Rattus norvegicus Zinc finger CCCH-type containing 7B (Zc3h7b) [A0A0G2K214]

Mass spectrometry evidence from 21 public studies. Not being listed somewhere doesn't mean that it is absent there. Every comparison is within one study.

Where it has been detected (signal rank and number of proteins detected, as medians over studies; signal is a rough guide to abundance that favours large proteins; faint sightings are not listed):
• heart primordium	rank 2700 of 7200 (1 study)
• Sertoli cells	rank 2100 of 4400 (1 study)
• primitive heart tube	rank 3000 of 7100 (1 study)
• neurointermediate lobe of pituitary	rank 3400 of 7400 (2 studies, 3300 to 3400)
• INS-1E cells	rank 4000 of 10000 (1 study)
• nucleus accumbens	rank 2800 of 4600 (1 study)
• cultured neuronal cells	rank 3300 of 6300 (1 study)
• lung	rank 3600 of 7600 (2 studies, 3000 to 4200)
• testis	rank 3100 of 5600 (1 study)
• hippocampus	rank 3800 of 8000 (3 studies, 3700 to 5400)
• cortical neurons	rank 2900 of 4700 (1 study)
• kidney	rank 3700 of 7600 (2 studies, 3700 to 3800)
• spermatocytes	rank 3000 of 4300 (1 study)
• frontal cortex	rank 3700 of 6700 (1 study)
• INS-1 cells	rank 3200 of 4600 (1 study)
• cerebellum molecular layer	rank 3500 of 5100 (1 study)
• heart	rank 4300 of 6700 (1 study)
• bone marrow mesenchymal stromal cells	rank 5000 of 7300 (1 study)

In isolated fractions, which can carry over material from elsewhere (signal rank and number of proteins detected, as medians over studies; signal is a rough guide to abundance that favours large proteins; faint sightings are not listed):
• INS-1E cells, membranes	rank 2300 of 9300 (1 study)

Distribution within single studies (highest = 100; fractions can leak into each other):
• fractions of INS-1E cells: membranes 100, whole 43, nucleus 28, cytoplasm 18

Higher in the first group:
• 7-day myotubes vs undifferentiated myoblasts [membrane-enriched fraction of rat L6 myoblast cell line differentiated into myotubes]: 1.4x (n=3)

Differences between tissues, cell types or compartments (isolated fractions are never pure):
• cytoplasm vs total lysate [Rattus norvegicus INS-1E cells]: 2.9x lower (n=3)
• membrane fraction vs total lysate [Rattus norvegicus INS-1E cells]: 1.8x higher (n=3)
• nucleus vs total lysate [Rattus norvegicus INS-1E cells]: 1.6x lower (n=3)